Title: DG 38:5

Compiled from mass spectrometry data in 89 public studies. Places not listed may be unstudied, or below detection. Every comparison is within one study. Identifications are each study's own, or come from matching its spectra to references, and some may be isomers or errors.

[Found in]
  blood plasma (Homo sapiens): 18 studies
  liver (Mus musculus): 9 studies
  blood serum (Homo sapiens): 5 studies
  blood plasma (Mus musculus): 5 studies
  feces (Homo sapiens): 4 studies
  subcutaneous adipose tissue (Homo sapiens): 3 studies
  retina (Mus musculus): 3 studies
  sciatic nerve (Mus musculus): 3 studies
  blood plasma (Rattus norvegicus): 3 studies
  visceral adipose tissue (Homo sapiens): 2 studies
  Huh-7 Lok cells (Homo sapiens): 2 studies
  liver (Homo sapiens): 2 studies
  kidney (Mus musculus): 2 studies
  skeletal muscle (Mus musculus): 2 studies
  cerebral cortex (Mus musculus): 2 studies
  lung airways (Mus musculus): 2 studies
  heart (Mus musculus): 2 studies
  blood serum (Mus musculus): 2 studies
  feces (Mus musculus): 2 studies
  eggs (Aedes albopictus): 1 study
  duodenum (Canis lupus familiaris): 1 study
  ileum (Canis lupus familiaris): 1 study
  MDA-MB-468 cells (Homo sapiens): 1 study
  adipocytes (Homo sapiens): 1 study
  urine (Homo sapiens): 1 study
  Huh7 cells (Homo sapiens): 1 study
  GSC 8-11 cells (Homo sapiens): 1 study
  pancreatic cyst fluid (Homo sapiens): 1 study
  skeletal muscle (Homo sapiens): 1 study
  muscle (Homo sapiens): 1 study
  jejunum lumen (Homo sapiens): 1 study
  prostate (Homo sapiens): 1 study
  hepatocytes (Homo sapiens): 1 study
  stool (Homo sapiens): 1 study
  HEK293T cells (Homo sapiens): 1 study
  thyroid (Homo sapiens): 1 study
  A375 cells (Homo sapiens): 1 study
  aortic valve (Homo sapiens): 1 study
  frontal cortex (Homo sapiens): 1 study
  temporal cortex (Brodmann area 38) (Homo sapiens): 1 study
  Hep3B cells (Homo sapiens): 1 study
  glioblastoma stem cells (Homo sapiens): 1 study
  juvenile whole animal (Metacarcinus magister): 1 study
  whole animal (Metacarcinus magister): 1 study
  proximal small intestine (Mus musculus): 1 study
  distal small intestine (Mus musculus): 1 study
  dorsal root ganglion (Mus musculus): 1 study
  macrophages (Mus musculus): 1 study
  epididymal adipose tissue (Mus musculus): 1 study
  cecum (Mus musculus): 1 study
  cecum (Mus musculus with Bacteroides thetaiotaomicron): 1 study
  inguinal adipose tissue (Mus musculus): 1 study
  perigonadal adipose tissue (Mus musculus): 1 study
  cerebrum (Mus musculus): 1 study
  CD4+ T cells (Mus musculus): 1 study
  portal vein plasma (Mus musculus): 1 study
  cecal contents (Mus musculus): 1 study
  supraspinatus muscle (Rattus norvegicus): 1 study
  distal colon (Rattus norvegicus): 1 study
  colon (Rattus norvegicus): 1 study
  intestinal neoplasm (Rattus norvegicus): 1 study
  feces (microbial community with Homo sapiens): 1 study

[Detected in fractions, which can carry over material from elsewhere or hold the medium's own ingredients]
  corpus luteum, lipid droplets (Bos taurus): 1 study
  frontal cortex, extracellular vesicles (Homo sapiens): 1 study

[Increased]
  blood plasma of mice | db/db diabetic vs db/m control | 4x (n=5)
  blood plasma of male C57BL/6 mice | diet reversal to 10% fat vs continued high-fat diet, both with streptozotocin, at 24 weeks | 1.7x (n=9)
  plasma of C57BL/6J mice from Jackson Laboratory | high-fat diet with placebo vs chow diet | 3.1x (n=3)
  plasma of 129S1/SvImJ mice from Jackson Laboratory | high-fat diet with placebo vs chow diet | 3.7x (n=4)
  plasma of 129S6/SvEvTac mice from Taconic Farms | high-fat diet with placebo vs chow diet | 4.5x (n=4)
  blood plasma of rats fed a high-fat diet vs blood plasma of rats fed a low-fat control diet | high-fat diet vs low-fat control diet, before meal | 1.6x (n=10)
  serum of adult mice | TgLC vs TgL mice after tamoxifen, both fasted | 2.5x (n=4)
  serum of female C57BL/6J mice bearing subcutaneous tumors | low-fiber purified diet vs chow, both with anti-PD-1 | 1.7x (n=8)
  human Hep3B cells expressing wild-type PNPLA3 | oleic acid (24 h) vs basal medium, in wild-type PNPLA3 cells | 2.5x (n=12)
  human Hep3B cells expressing PNPLA3(I148M) | oleic acid (24 h) vs basal medium, in PNPLA3(I148M) cells | 2.6x (n=12)
  cultured primary human hepatocytes | fatty acid-enriched medium vs untreated | 2.2x (n=4)

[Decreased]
  blood plasma of rats | resistant starch diet vs control starch diet | 1.7x (n=7)
  blood plasma of male C57BL/6 mice | high-fat diet vs control diet, at 16 weeks | 1.7x (n=10)
  blood plasma of Ldlr-/- mice fed a high-fat diet enriched in trans unsaturated fatty acids | myriocin vs no myriocin, both on trans-unsaturated high-fat diet | 4.3x (n=10)
  in vitro differentiated CD4+ T cells from wild-type C57BL/6 mice | Th17 conditions vs no added cytokines, wild type | 2.9x (n=3)
  left supraspinatus muscle of rats | 10 days after rotator cuff tear vs before tear | 1.6x (n=5)
  left supraspinatus muscle of rats | 60 days after rotator cuff tear vs before tear | 1.6x (n=5)